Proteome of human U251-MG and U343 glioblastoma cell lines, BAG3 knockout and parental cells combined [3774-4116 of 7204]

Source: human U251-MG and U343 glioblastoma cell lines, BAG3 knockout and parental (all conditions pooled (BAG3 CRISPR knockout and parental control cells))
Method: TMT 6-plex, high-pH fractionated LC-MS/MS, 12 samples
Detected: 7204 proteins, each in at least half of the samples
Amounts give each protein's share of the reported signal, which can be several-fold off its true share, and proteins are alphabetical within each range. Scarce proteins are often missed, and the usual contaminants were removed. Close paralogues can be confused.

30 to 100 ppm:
AAAS; AAR2; ABLIM1; ACADS; ACSF3; ACTR8; AGA; AKAP11; AKAP17A; ALAD; ALAS1; AMOT; AMPH; ANKRD52; ANKZF1; ARHGEF18; ARHGEF40; ARL6IP4; ARMT1; ASCC1; ASPSCR1; ATP5MJ; ATP6AP1.
ATP6V0C; ATRN; B2M; BABAM1; BABAM2; BCL10; BCS1L; BLTP3B; BST2; C17orf75; C19orf47; C1GALT1; C3orf38; C5orf22; C7orf25; CADM1; CAMSAP1; CASKIN2; CC2D1B; CCDC134; CCDC91; CCNB2; CD320.
CDC34; CDC40; CDC6; CDCA7L; CDK7; CDK9; CDKAL1; CDKN2AIPNL; CDS2; CELF2; CEP290; CEP78; CHCHD2/CHCHD2P9; CHEK1; CIAO2B; CLASRP; CLSTN1; CLTCL1; COG8; COIL; COLEC12; COX17; COX7A2L.
CRIP2; CRLF3; CSTF1; CTBP2; CTBS; DAGLB; DCAF6; DDHD2; DDRGK1; DDX31; DDX51; DDX59; DENND4C; DEPTOR; DHRS7B; DNAJC21; DNM3; DPY19L1; DTL; DUSP12; EGLN1; EHBP1; EIF1AX.
EIF4ENIF1; EIPR1; ELMO1; ELP6; EMC2; EML3; ERCC4; ERICH1; ERLEC1; ETHE1; EXD2; FAF1; FAHD2A; FAM234A; FARP2; FARS2; FERMT1; FKBP7; FLVCR1; FLYWCH2; FRMD3; FXN; GABARAP.
GALK2; GATD1; GINS1; GINS2; GNG5; GSDMD; GSDME; GSK3A; GSTM4; GTF2A2; H2AC21; H6PD; HEATR6; HEXIM1; HGH1; HS1BP3; HSDL1; IFI35; IFT25; IGF1R; IGFBP2; IGFBP7; IMP4.
INTS2; IRAK4; IRS2; ITPK1; ITPR2; KCTD15; KDM2A; KIF13B; KIFC3; KIN; KMT2A; KPNA1; KYAT1; LAMTOR3; LEO1; LOX; LRATD2; LRCH4; LRIG1; LRRC8C; LRWD1; MAP3K2; MAP7D3.
MCAT; MCU; MEAK7; MED10; MED14; MED29; METTL15; MICALL2; MICU2; MIDEAS; MIF4GD; MINK1; MIOS; MLLT1; MMAB; MOB4; MORC3; MPHOSPH8; MRC2; MRFAP1; MRPL14; MRPL58; MRPS12.
MRPS17; MTTP; NARS2; NAT14; NCAPH2; NCBP2; NCDN; NDUFA11; NDUFA3; NDUFA6; NDUFB1; NDUFB11; NDUFB3; NDUFB8; NFU1; NFX1; NME7; NMNAT1; NOP9; NSD3; NSMCE1; NT5E; NTMT1.
NUDT1; NUDT12; NUDT16; NUDT2; OGFR; OPHN1; OSBPL11; OSBPL1A; OSCP1; OSGEP; OSGEPL1; OXSM; PAIP2; PAXBP1; PCNT; PCYOX1L; PDCD4; PDLIM4; PEAK1; PEF1; PEX19; PGM2L1; PHAX.
PHF2; PIEZO1; PIGK; PIK3R1; PIP5K1A; PLEKHA2; PLEKHS1; PMS2; PNISR; POLA2; POLR3B; POLR3E; PPM1A; PPP4C; PRPF18; PRUNE1; PTCD2; PTPN9; PTPRK; QRSL1; QTRT1; QTRT2; RAB5A.
RABGEF1; RANBP10; RCL1; RECQL5; RMND5A; RNASEL; RNF25; RPAP1; RSBN1L; RSRC1; RSRC2; RTF2; RTN3; S100A3; SAR1B; SCRN2; SDF2L1; SDHAF3; SEC14L1; SELENBP1; SELENOF; SELENOS; SEPTIN10.
SERF2; SIN3B; SIPA1L1; SIRT2; SLAIN2; SLC25A4; SLC30A9; SLC39A14; SLC7A11; SLMAP; SLX9; SMARCAD1; SMYD2; SNAP23; SNUPN; SNX17; SNX7; SPRYD7; STARD7; STX4; SULT1A1/SULT1A2/SULT1A4/…; SUMO1; SYNPO.
TAF10; TANGO6; TERF2; TGFBRAP1; TIMM23/TIMM23B; TIMMDC1; TMEM209; TMEM70; TMX4; TOE1; TPP1; TRAFD1; TRAM1; TRIM27; TRIM4; TRMT61A; TTI2; TTK; TTYH3; UBE2E1; UBE2G2; UBE2V1; UBR1.
UEVLD; UGGT2; UPP1; UQCRH/UQCRHL; URGCP; USP13; USP22; UTP3; VMA21; VPS50; WAC; WBP2; WDR6; WDR7; WWOX; XIAP; XXYLT1; YIPF3; YRDC; YTHDF1; ZBED1.